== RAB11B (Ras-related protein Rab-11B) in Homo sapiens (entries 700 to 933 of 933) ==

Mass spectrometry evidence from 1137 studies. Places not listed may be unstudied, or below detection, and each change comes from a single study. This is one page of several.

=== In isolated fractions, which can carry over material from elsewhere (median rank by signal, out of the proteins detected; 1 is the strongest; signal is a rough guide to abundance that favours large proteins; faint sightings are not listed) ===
  engineered vascular tissue, ECM-enriched extract (guanidine) [rank 400 of 7800 (1 study)]
  HUVEC, culture medium [rank 260 of 3100 (1 study)]
  HEK293T cells, mitochondria [rank 250 of 2800 (2 studies, 240 to 250)]
  SW480 cells, culture medium [rank 340 of 5100 (1 study)]
  hemodialysis filter membrane eluate, eluate [rank 160 of 1000 (1 study)]
  glomerulus, cellular fraction [rank 240 of 2300 (1 study)]
  glioma cells, extracellular vesicles [rank 160 of 980 (1 study)]
  SH-SY5Y cells, extracellular neuromelanin-like granules [rank 220 of 1900 (1 study)]
  substantia nigra, neuromelanin granules [rank 210 of 1800 (1 study)]
  angular gyrus, sarkosyl-insoluble fraction [rank 440 of 7500 (1 study)]
  BJ fibroblasts, protein aggregates [rank 200 of 1500 (1 study)]
  PLB-985 cells, extracellular vesicles [rank 200 of 1500 (1 study)]
  MM.1S cells, cell surface [rank 280 of 2900 (1 study)]
  PLB-985 cells, extracellular vesicles (Homo sapiens with Aspergillus fumigatus) [rank 210 of 1500 (1 study)]
  cerebrospinal fluid, extracellular vesicles [rank 120 of 470 (1 study)]
  kidney tubulointerstitium, cellular fraction [rank 240 of 2000 (1 study)]
  SK-MEL-147 cells, extracellular vesicles [rank 120 of 500 (1 study)]
  HCT116 cells, membranes [rank 260 of 2400 (1 study)]
  AGS cells, extracellular vesicles [rank 210 of 1400 (1 study)]
  HEK293F cells, cytosol [rank 300 of 2900 (1 study)]
  regulatory T cells, extracellular vesicles [rank 160 of 840 (1 study)]
  urine, extracellular vesicles [rank 230 of 1700 (6 studies, 89 to 590)]
  brain microvascular endothelial cells, extracellular vesicles [rank 270 of 2200 (2 studies, 210 to 330)]
  HEK293F cells, cytoplasm [rank 440 of 5700 (1 study)]
  MDA-MB-231 cells, perchloric acid-soluble fraction [rank 140 of 540 (1 study)]
  MDA-MB-231 cells, exosomes [rank 140 of 530 (1 study)]
  U2OS cells, nucleus [rank 330 of 3100 (1 study)]
  virions (Human betaherpesvirus 5 with Homo sapiens) [rank 290 of 2300 (2 studies, 130 to 440)]
  HUVEC, extracellular vesicles (Homo sapiens with Zika virus) [rank 160 of 660 (1 study)]
  retina, RIPA buffer extract [rank 410 of 4600 (1 study)]
  neutrophils, cytosol [rank 240 of 1500 (1 study)]
  HEK293T cells, lysosomes [rank 310 of 2600 (1 study)]
  HAP1 cells, mitochondria [rank 320 of 2700 (1 study)]
  CD4+ T cells, extracellular vesicles [rank 200 of 1000 (1 study)]
  16HBE14o- cells, extracellular vesicles [rank 210 of 1200 (1 study)]
  white matter, extracellular vesicles [rank 370 of 3500 (1 study)]
  NCCIT cells, membranes [rank 370 of 3400 (1 study)]
  NB-EBC1 cells, plasma membrane [rank 470 of 5000 (1 study)]
  natural killer cells, extracellular vesicles [rank 180 of 700 (1 study)]
  brain white matter, myelin [rank 450 of 4600 (1 study)]
  MDA-MB-231 cells, sheddome supernatant [rank 310 of 2100 (1 study)]
  adipocytes, extracellular vesicles [rank 210 of 920 (1 study)]
  HEK293T cells, microsomes [rank 580 of 6400 (1 study)]
  blood plasma, depleted of abundant proteins [rank 450 of 3900 (2 studies, 400 to 500)]
  pancreatic cancer cell lines, nucleus [rank 380 of 2800 (1 study)]
  A3.01 cells, extracellular vesicles [rank 200 of 770 (1 study)]
  Ewing sarcoma xenograft tumors, plasma membrane (Homo sapiens with Mus musculus) [rank 310 of 1800 (1 study)]
  breast cancer cell lines, culture medium [rank 280 of 1500 (1 study)]
  ascites, extracellular vesicles [rank 300 of 1600 (2 studies, 170 to 430)]
  MDA-MB-231 cells, extracellular vesicles [rank 240 of 1000 (6 studies, 52 to 430)]
  C-33 A cells, cytoplasm [rank 360 of 2300 (1 study)]
  metastatic melanoma tissue, extracellular vesicles [rank 590 of 6000 (1 study)]
  middle frontal gyrus, membranes [rank 310 of 1700 (1 study)]
  pancreatic ductal adenocarcinoma cells, secretome [rank 420 of 3100 (1 study)]
  Brodmann area 39 cortex, sarkosyl-insoluble fraction [rank 270 of 1200 (1 study)]
  nasal epithelial cells, mucus [rank 500 of 4000 (1 study)]
  MDS-L cells, nucleus [rank 400 of 2400 (1 study)]
  HEK293 cells, nucleoplasm [rank 490 of 3700 (2 studies, 250 to 740)]
  leukocyte- and platelet-rich fibrin, culture medium [rank 250 of 900 (1 study)]
  bronchial epithelial cells, mucus [rank 520 of 4000 (1 study)]
  gastric mucus, mucus [rank 260 of 970 (1 study)]
  MOLM-13 cells, mitochondria [rank 390 of 2100 (1 study)]
  substantia nigra pars compacta, neuromelanin granules [rank 290 of 1200 (1 study)]
  retina, lysis buffer extract [rank 570 of 4400 (1 study)]
  hippocampus, lysis buffer extract [rank 570 of 4300 (1 study)]
  brain microvessels, microvessels [rank 370 of 1600 (1 study)]
  skin, cellular extract [rank 350 of 1500 (1 study)]
  BLaER1 cells, chromatin [rank 640 of 4800 (1 study)]
  AMO-1 cells, cell surface [rank 490 of 2800 (2 studies, 410 to 580)]
  U2OS cells, mitochondria [rank 430 of 2100 (1 study)]
  glioblastoma cells, culture medium [rank 460 of 2400 (1 study)]
  MDA-MB-231 cells, culture medium [rank 480 of 2300 (2 studies, 340 to 610)]
  HCT116 cells, cytoplasm [rank 520 of 2700 (1 study)]
  MIA PaCa-2 cells, soluble fraction [rank 440 of 2000 (1 study)]
  brain, sarkosyl-insoluble fraction [rank 510 of 2500 (1 study)]
  cerebral cortex, microvessels [rank 800 of 6100 (1 study)]
  K562 cells, lysosomal insoluble fraction [rank 630 of 3600 (1 study)]
  fibroblasts, organelles [rank 860 of 6700 (1 study)]
  adipocytes, mitochondria [rank 480 of 2000 (1 study)]
  THP-1 cells, culture medium [rank 490 of 2000 (1 study)]
  MDA-MB-468 cells, culture medium [rank 550 of 2400 (1 study)]
  RPMI 8226 cells, cell surface [rank 550 of 2400 (1 study)]
  fibroblasts, organelles (Homo sapiens with Murine respirovirus) [rank 920 of 6700 (1 study)]
  NBL-S cells, plasma membrane [rank 790 of 4800 (1 study)]
  bronchoalveolar lavage fluid, depleted of abundant proteins [rank 470 of 1700 (1 study)]
  liver, microsomes [rank 720 of 3800 (1 study)]
  HBEC34-KT cells, culture medium [rank 850 of 5000 (1 study)]
  HEK293 cells, culture medium [rank 600 of 2500 (1 study)]
  iPSC-derived astrocytes, culture medium [rank 680 of 3100 (1 study)]
  3D bone model, culture medium [rank 580 of 2300 (1 study)]
  pancreatic cancer cell lines, culture medium [rank 800 of 4100 (1 study)]
  hippocampus, RIPA buffer extract [rank 800 of 4200 (1 study)]
  SH-SY5Y cells, mitochondria [rank 680 of 3000 (1 study)]
  lung cancer cell lines, culture medium [rank 810 of 4100 (1 study)]
  dental pulp stem cells, culture medium [rank 610 of 2300 (1 study)]
  bone marrow mesenchymal stromal cells, culture medium [rank 570 of 1900 (1 study)]
  colorectal cancer cell lines, culture medium [rank 840 of 4100 (1 study)]
  U2OS cells, microtubule-enriched residue [rank 700 of 2800 (1 study)]
  HEK293T cells, FUS droplets [rank 660 of 2400 (1 study)]
  SK-N-BE(2)-C cells, plasma membrane [rank 970 of 4900 (1 study)]
  cancer-associated fibroblasts, culture medium [rank 940 of 4100 (1 study)]
  SH-SY5Y cells, plasma membrane [rank 1000 of 4600 (1 study)]
  T128 cells, cell surface [rank 790 of 2800 (1 study)]
  Kelly cells, plasma membrane [rank 870 of 3400 (1 study)]
  iPSC-derived cortical neurons, insoluble fraction [rank 880 of 3200 (1 study)]
  pancreatic cancer cell lines, cell surface [rank 960 of 3600 (1 study)]
  liver, low-speed pellet [rank 1000 of 3600 (1 study)]
  IMR-5 cells, plasma membrane [rank 1200 of 4500 (1 study)]
  RPE1 cells, chromatin [rank 1300 of 4600 (1 study)]
  IMR-90 cells, soluble fraction [rank 1600 of 7100 (1 study)]
  HEK293 cells, chromatin [rank 1300 of 4500 (1 study)]
  NGP cells, plasma membrane [rank 1500 of 5500 (1 study)]
  fibroblasts, nucleus (Homo sapiens with Murine respirovirus) [rank 1700 of 6600 (1 study)]
  IMR-90 cells, insoluble fraction [rank 1900 of 7300 (1 study)]
  fibroblasts, nucleus [rank 1800 of 6600 (1 study)]

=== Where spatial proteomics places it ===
  Golgi apparatus, including endosome and lysosome [HCC827 cells, MCF7 cells, U251 cells]

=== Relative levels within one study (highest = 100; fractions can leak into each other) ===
  HCC1187 cells 100, HCC70 cells 88, HCC1569 cells 82, HCC1937 cells 66, down to SK-BR-3 cells 50
  MDA-MB-157 cells 100, HCC38 cells 71, HCC1419 cells 70, SUM149PT cells 67, down to MCF7 cells 43
  HT-29 cells 100, induced pluripotent stem cells 42, RKO cells 37
  NB4 cells 100, MM1 cells 100, ME-1 cells 99, EOL-1 cells 99, down to HEL92.1.7 cells 21
  MCF7 cells extracellular vesicles 100, MDA-MB-231 cells extracellular vesicles 65, MDA-MB-453 cells extracellular vesicles 42, ZR-75 cells extracellular vesicles 29
  Caco-2 cells membranes 100, PNT2 cells membranes 21, SK-BR-3 cells membranes 18
  MKN cells 100, NUGC cells 88, HFE cells 46
  SNU-387 cells 100, Huh7 cells 99, PH5CH hepatocytes 82, HLE cells 68, down to HuH-1 cells 27
  PANC-1 cells 100, AsPC-1 cells 42, Panc 10.05 cells 36, MIA PaCa-2 cells 27, down to SW1990 cells 26
  PH5CH-LTm cells 100, Huh7 cells 99, SNU-387 cells 99, PH5CH cells 82, down to HuH-1 cells 27
  SH-SY5Y cells 100, NLF cells 52, NBL-S cells 42
  MOLM-16 cells 100, NOMO-1 cells 45, K562 cells 36
  fractions of HEK293T cells: REEP5-positive ER membrane vesicles 100, microsomes 30, whole 12
  fractions of HEK293T cells: SEC61b-positive ER membrane vesicles 100, microsomes 49, whole 22
  fractions of MDA-MB-231 cells: large extracellular vesicles 100, small extracellular vesicles 53, motile vesicles 33, blebbisomes 26

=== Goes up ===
  blood plasma fractions of elderly patients after depletion of abundant proteins; activated platelet-rich plasma vs platelet-poor plasma: 35x (n=32)
  high-abundance-protein-depleted serum from adult humans; COVID-19 patients vs healthy controls: 1.5x (n=7)
  cerebrospinal fluid from human patients; subarachnoid hemorrhage vs control: 2.5x (n=4)
  10-week cortical organoids differentiated from human induced pluripotent stem cells vs human induced pluripotent stem cells (UCLiOO017-A-1 line); cortical organoids (IDMA medium) vs undifferentiated iPSCs: 1.8x (n=3)
  10-week cortical organoids differentiated from human induced pluripotent stem cells vs human induced pluripotent stem cells (UCLiOO017-A-1 line); cortical organoids (BrainPhys medium) vs undifferentiated iPSCs: 1.7x (n=3)
  cultured human cells; STM METTL3 inhibitor vs DMSO: 1.3x (n=4)
  embryoid bodies differentiated from human HS980 embryonic stem cells vs human HS980 embryonic stem cells; embryoid body differentiation vs undifferentiated stem cells: 1.6x (n=3)
  microdissected parenchymal regions of pancreas from pancreatic ductal adenocarcinoma patients; neoplastic parenchyma vs histologically healthy acinar parenchyma: 1.8x (n=9)
  patient-derived GNS166 glioma stem cells cultured as adherent neural stem cell cultures; 5 µM FRB44 vs untreated: 1.9x (n=4)
  human HEK293T cells; MG132 vs DMSO in complete medium: 1.8x (n=4)
  human HEK293T cells; MLN4924 vs DMSO in complete medium: 2.1x (n=4)
  human HEK293T cells; MG132 vs DMSO in cysteine-free medium: 2.8x (n=4)
  human HEK293T cells; MLN4924 vs DMSO in cysteine-free medium: 1.9x (n=4)
  human HMC3 microglial cells; narciclasine (24 h) vs DMSO: 1.9x (n=3)
  human HMC3 microglial cells; Torin2 (24 h) vs DMSO: 2.8x (n=3)
  human HT-1080 fibrosarcoma cells; miR-940 overexpression vs control pre-miR transfection: 1.5x (n=4)
  induced hepatocytes differentiated from human iPSCs in culture vs human induced pluripotent stem cells; induced hepatocytes vs iPSCs, both control: 1.6x (n=5)
  human iPSC-derived NGN2-induced glial-free excitatory neurons (igNeurons) differentiated from iPSCs; 9 days of differentiation vs undifferentiated iPSCs: 1.9x (n=3)
  human iPSC-derived NGN2-induced glial-free excitatory neurons (igNeurons) differentiated from iPSCs; day 40 neurons vs undifferentiated iPSCs: 2.1x (n=3)
  human iPSC-derived cardiomyocytes; day 60 vs day 5 of maturation, cTnC D65A mutant: 1.6x (n=3)
  human induced pluripotent stem cells differentiated into keratinocytes in culture; day 17 of differentiation vs day 0: 1.7x (n=5)
  human Ff-I01 iPSCs differentiated into hepatocyte-like cells in 2D culture; day 11 of differentiation vs day 0 iPSCs: 1.4x (n=3)
  human Ff-I01 iPSCs differentiated into hepatocyte-like cells in 2D culture; day 13 of differentiation vs day 0 iPSCs: 1.8x (n=3)
  human Ff-I01 iPSCs differentiated into hepatocyte-like cells in 2D culture; day 17 of differentiation vs day 0 iPSCs: 2.7x (n=2)
  human Ff-I01 iPSCs differentiated into hepatocyte-like cells in 2D culture; day 21 of differentiation vs day 0 iPSCs: 2x (n=3)
  lysosomes isolated by Lyso-IP from human K562 CRISPRi cells (total lysosomal extract); MYLIP knockdown vs non-targeting control: 1.3x (n=3)
  adjacent non-tumour kidney tissue from patients with chromophobe renal cell carcinoma; chromophobe renal cell carcinoma tumour vs adjacent healthy kidney tissue: 2.8x (n=10)
  human LNCaP cells grown in charcoal-stripped serum medium; 10 nM R1881 vs ethanol vehicle: 1.7x (n=3)
  human LUHMES cells differentiated towards neurons in culture; day 15 of differentiation vs day 0, wild type: 1.6x (n=3)
  human MCF10A cells; TGF-β1 (10 days) vs untreated: 1.4x (n=2)
  human MCF7 breast cancer cells; STARD7 shRNA knockdown vs control shRNA: 1.7x (n=3)
  human MCF7 breast cancer cells; long-term estrogen-deprived (LTED) vs parental, both serum-starved and unstimulated: 1.5x (n=3)
  human MCF7 breast cancer cells; long-term estrogen-deprived (LTED) cells in their own estrogen-free medium vs parental cells in normal medium: 1.7x (n=3)
  human MCF7 breast cancer cells; long-term estrogen deprivation vs parental regular medium: 1.7x (n=3)
  human MDA-MB-231 breast cancer cells; palbociclib (7 days) vs DMSO, in serum-containing medium: 1.4x (n=2)
  human MDA-MB-231 breast cancer cells; palbociclib (7 days) vs DMSO, serum-free medium for the last 24 h: 1.3x (n=3)
  serum-free culture medium of human MDA-MB-231 breast cancer cells; palbociclib (7 days) vs DMSO: 1.9x (n=3)
  WHO grade I meningioma tumour tissue from patients; formalin-fixed paraffin-embedded vs fresh frozen preservation: 3.1x (n=8)
  formalin-fixed paraffin-embedded pancreas tissue from people; pancreatoblastoma vs normal: 1.9x (n=9)
  human pancreatic ductal adenocarcinoma cells; JWJ-01-306 (5 days) vs DMSO: 1.8x (n=3)
  single human PC3 prostate cancer cells; cisplatin-induced drug-resistant cells vs parental: 1.5x (n=72)
  human RC-K8 lymphoma cell clones; ZNF217 knockout vs wild type: 1.4x (n=4)
  human RPE1 cells arrested in G1 with palbociclib; palbociclib alone (enlarged) vs palbociclib plus Torin1 for 6 days: 1.3x (n=3)
  retinoic acid-differentiated human SH-SY5Y neuroblastoma cells; BCH-HSP-C01 vs DMSO vehicle, in AP4B1 wild type cells: 1.6x (n=6)
  retinoic acid-differentiated human SH-SY5Y neuroblastoma cells; BCH-HSP-C01 vs DMSO vehicle, in AP4B1 knockout cells: 1.6x (n=6)
  full-thickness skin biopsies from leg wounds of healthy older adults; 2 days after wounding vs 1 day after wounding: 1.4x (n=14)
  human SW620 colorectal cancer cells; oxaliplatin vs untreated, both with OGT knockdown: 1.6x (n=3)
  culture supernatant of human THP-1 cells; TNF plus cycloheximide (4 h) vs before treatment: 4.1x (n=4)
  culture supernatant of human THP-1 cells; TNF plus cycloheximide (24 h) vs before treatment: 3.2x (n=4)
  human VCaP prostate cancer cells after 2 days in hormone-deprived medium; 1 nM R1881 for 28 h vs DMSO: 1.7x (n=3)

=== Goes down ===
  extracellular vesicles isolated from the interstitium of human colon tissue; colon tumour vs non-tumour mucosa: 1.4x (n=10)
  colon tissue of patients with metastatic colorectal cancer; primary colorectal carcinoma vs normal adjacent mucosa: 3.3x (n=4)
  human HEK293T cells; MARCHF6 knockout vs non-targeting control: 2.1x (n=3)
  human induced pluripotent stem cells 201B7 vs human dermal fibroblasts HDF1388 in culture; iPSC 201B7 vs parental dermal fibroblasts: 5.3x (n=3)
  human KM-12 colorectal cancer cells; 100 nM CG-428 (2 h) vs DMSO: 1.5x (n=3)
  human MCF-7 breast cancer cells FACS-sorted from 3D spheroids; co-culture with neural progenitor cells vs spheroids alone: 1.9x (n=4)
  skin tape strips from adults with moderate-to-severe atopic dermatitis, abrocitinib arm; abrocitinib 4 weeks vs before treatment, lesional skin: 1.6x (n=11)

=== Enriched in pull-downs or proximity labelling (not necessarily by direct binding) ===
  anti-HA pull-downs from human A549 cells expressing HA-tagged viral proteins; HA-SARS-CoV-2 ORF3 pull-down vs control pull-down: 8.2x (n=4)
  anti-HA pull-downs from human A549 cells expressing HA-tagged viral proteins; HA-SARS-CoV ORF3a pull-down vs control pull-down: 9.6x (n=4)
  anti-His pull-downs from human A549 lung carcinoma cells transfected with GFP-His-tagged constructs; NCAP-GFP-His pull-down vs GFP-His alone, both untreated: 2.5x (n=3)
  extracellular vesicles from primary human adipose-derived stem/stromal cells cultured in serum-free medium vs conditioned medium of primary human adipose-derived stem/stromal cells cultured in serum-free medium; extracellular vesicles vs conditioned medium: quantified only in ASC vesicles (n=3)
  pull-downs from human HEK293T cells; SAD P protein wild-type pull-down vs negative control pull-down: 7.2x (n=3)
  pull-downs from human HEK293T cells; SAD P protein S179P mutant pull-down vs negative control pull-down: 11x (n=3)
  biotin-neutravidin enrichments of photo-crosslinked, clicked proteins from human SJSA-1 osteosarcoma cells; probe PP-2 vs parent compound without probe: quantified only in probe (n=4)
  streptavidin pull-downs of biotinylated proteins from human umbilical vein endothelial cells (HUVEC); Rab27a-APEX2 pull-down vs NES-APEX2 pull-down: 5.8x (n=3)
  streptavidin pull-downs of biotinylated proteins from human umbilical vein endothelial cells (HUVEC); Rab3b-APEX2 pull-down vs NES-APEX2 pull-down: 2.8x (n=3)

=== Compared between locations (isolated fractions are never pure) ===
  Homo sapiens A549 cells; late vs early endosomes, infected without amphotericin B: 1.9x higher (n=3)
  extracellular vesicles isolated by density gradient from postmortem brain tissue of individuals with Alzheimer's disease; density fraction 4 (endo-lysosomal-enriched EVs) vs fraction 1 (plasma membrane-enriched EVs): 2.4x lower (n=8)
  extracellular vesicles isolated by density gradient from postmortem brain tissue of individuals with Alzheimer's disease; density fraction 8 vs fraction 1: 3.2x lower (n=5)
  cortical brain tissue of healthy adult humans; isolated cerebral vessels vs bulk cortical tissue: 3.5x higher (n=4)
  Homo sapiens cultured cells; nucleus vs cytoplasm in mock-infected cells: 7.9x lower (n=4)
  Homo sapiens foreskin fibroblasts; nuclear vs cytoplasmic fraction, mock-infected: 4.8x lower (n=3)
  Homo sapiens HEK293F cells; nuclear fraction vs cytoplasmic fraction: 6x lower (n=4)
  human HEK293T cells expressing cleavable epitope-tagged REEP5; microsomes vs cell lysate: 2.3x higher (n=3)
  human HEK293T cells expressing cleavable epitope-tagged SEC61b; microsomes vs cell lysate: 2.2x higher (n=3)
  Homo sapiens; hepatic stellate cells vs hepatocytes: 2.2x higher (n=3)
  Homo sapiens; HepG2 cells vs PH5CH hepatocytes: 2.3x lower (n=3)
  Homo sapiens; HT-29 cells vs iPSCs: 2.3x higher (n=3)
  Homo sapiens; Huh-7 Lunet hepatoma cells vs HEK293 cells: 1.7x higher (n=4)
  Homo sapiens; hiPS cells vs HEK293 cells, both carrying inducible KRAB-dCas9: 1.9x higher (n=3)
  extracellular vesicles from conditioned medium of human Jurkat cells; 100,000 g pellet vs 10,000 g pellet: 1.8x higher (n=3)
  Homo sapiens; KURAMOCHI vs NIHOVCAR3 cells: 1.6x higher (n=6)
  Homo sapiens; KURAMOCHI vs CAOV3 cells: 1.5x higher (n=6)
  Homo sapiens; liver sinusoidal endothelial cells vs hepatocytes: 2x higher (n=3)
  Homo sapiens extracellular vesicles; MDA-MB-453 exosomes vs MCF7 exosomes: 2.3x lower (n=4)
  Homo sapiens; monocytes vs CD8+ T cells: 2.1x higher (n=4)
  human neural stem cells; nucleus vs cytosol: 1.6x higher (n=4)
  Homo sapiens; hSYN1::dTomato+ neurons vs SOX2::EGFP+ progenitors at day 40: 1.3x higher (n=3)
  Homo sapiens; hSYN1::dTomato+ neurons vs SOX2::EGFP+ progenitors at day 120: 1.3x higher (n=3)
  human SW480 colorectal cancer cells; small extracellular vesicles vs cell lysate: 7.4x higher (n=3)
  human SW480 colorectal cancer cells; large extracellular vesicles vs cell lysate: 5.2x higher (n=3)
  human SW480 colorectal cancer cells; small membrane-bound remnants vs cell lysate: 2x higher (n=3)
  human SW620 colorectal cancer cells; small extracellular vesicles vs cell lysate: 4.6x higher (n=3)
  human SW620 colorectal cancer cells; large extracellular vesicles vs cell lysate: 3.5x higher (n=3)
  human SW620 colorectal cancer cells; small membrane-bound remnants vs cell lysate: 1.9x higher (n=3)
  Homo sapiens extracellular vesicles; ZR-75 exosomes vs MCF7 exosomes: 3.5x lower (n=4)

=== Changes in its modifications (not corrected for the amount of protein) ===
  S190 phosphorylation (Q15907): human cardiac myocytes (HCM) in culture; 10% serum (10 min) vs untreated: 50x higher (n=4)
  S42 phosphorylation (Q15907): human BL-2 Burkitt lymphoma cells; 30 min anti-IgM stimulation vs unstimulated, both with DMSO solvent: 2.4x higher (n=2)
  S42 phosphorylation (Q15907): human cardiac myocytes (HCM) in culture; 10% serum (10 min) vs untreated: 3.1x higher (n=4)
  S42 phosphorylation (Q15907): human DLD-1 cells; 10% serum (10 min) vs untreated: 2.1x higher (n=4)
  S42 phosphorylation (Q15907): human ML-1 cells; 10% serum (10 min) vs untreated: 2.5x higher (n=4)
  S78 phosphorylation (Q15907): human PANC-1 pancreatic carcinoma cells; vvDD-IL2 vaccinia virus infection vs mock: 1.4x lower (n=4)
  Y8 phosphotyrosine (Q15907): orthotopic xenograft tumours of human HPAF-II pancreatic cancer cells in NSG mice; ETC-159 (56 h) vs vehicle: 2.3x higher (n=5)